# aroA 3-phosphoshikimate 1-carboxyvinyltransferase in Escherichia coli

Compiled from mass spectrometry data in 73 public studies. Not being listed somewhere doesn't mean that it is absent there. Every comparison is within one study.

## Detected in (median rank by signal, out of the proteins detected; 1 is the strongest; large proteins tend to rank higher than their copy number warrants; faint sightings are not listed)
cultured cells (Escherichia coli with Escherichia virus T7) — #780 of 2700 (1 study)
cultured cells (Escherichia coli with Piromyces finnis) — #610 of 1600 (1 study)
cultured cells — #700 of 1700 (63 studies, middle half 420 to 920)
adhered cells — #660 of 950 (1 study)
biofilm — #1100 of 2100 (2 studies, 960 to 1200)
biofilm (Proteus mirabilis with Escherichia coli) — #1700 of 5300 (1 study)
biofilm (Proteus mirabilis with Escherichia coli with Enterococcus faecalis) — #2200 of 5700 (1 study)
cultured cells (Escherichia coli with Escherichia phage hildybeyeler) — #1500 of 2400 (1 study)
SNU-C5 cells (Homo sapiens with Escherichia coli) — #5500 of 9100 (1 study)

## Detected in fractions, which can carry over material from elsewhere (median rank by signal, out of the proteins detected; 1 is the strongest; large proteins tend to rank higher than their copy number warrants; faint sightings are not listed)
culture medium (Escherichia phage lambda with Escherichia coli) — #170 of 1500 (1 study)
cultured cells, soluble fraction — #260 of 2100 (1 study)
cultured cells, insoluble fraction — #440 of 2100 (1 study)

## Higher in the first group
90 min outgrowth vs stationary phase (0 min) [Escherichia coli K-12 cells growing in LB]: 3.5x (n=2)
hfq deletion vs wild type [Escherichia coli K-12 MG1655 cells grown in Gutnick minimal medium and nitrogen-starved for 24 h]: 1.4x (n=3)
EPEC-0 infection (2 h) vs uninfected [human SNU-C5 colorectal cancer cells]: 9.8x (n=2)
EPEC-1 infection (2 h) vs uninfected [human SNU-C5 colorectal cancer cells]: 55x (n=2)
EPEC-2 infection (2 h) vs uninfected [human SNU-C5 colorectal cancer cells]: 43x (n=2)
EPEC-1 TirAA infection (2 h) vs uninfected [human SNU-C5 colorectal cancer cells]: 66x (n=2)

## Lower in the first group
norvaline added vs no addition, editing-deficient IleRS [Escherichia coli K-12 cells]: 1.7x (n=4)
glucose plus casamino acids vs glucose only, wild type [Escherichia coli BW25113 cells grown in M9 minimal medium]: 2.2x (n=3)
glucose plus casamino acids vs glucose only, argR deletion [Escherichia coli BW25113 cells grown in M9 minimal medium]: 2.2x (n=3)
glucose plus casamino acids vs glucose only, strain LY177 [Escherichia coli cells grown in M9 minimal medium]: 2.7x (n=3)

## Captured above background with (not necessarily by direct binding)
PL4 probe enrichment vs DMSO [probe-labelled proteins enriched from live Escherichia coli K12 ΔpdxJ cells]: 2.3x (n=3)
PL5 probe enrichment vs DMSO [probe-labelled proteins enriched from live Escherichia coli K12 ΔpdxJ cells]: 2x (n=3)
PL8 probe enrichment vs DMSO [probe-labelled proteins enriched from live Escherichia coli K12 ΔpdxJ cells]: 2.4x (n=3)
PL10 probe enrichment vs DMSO [probe-labelled proteins enriched from live Escherichia coli K12 ΔpdxJ cells]: 2.2x (n=3)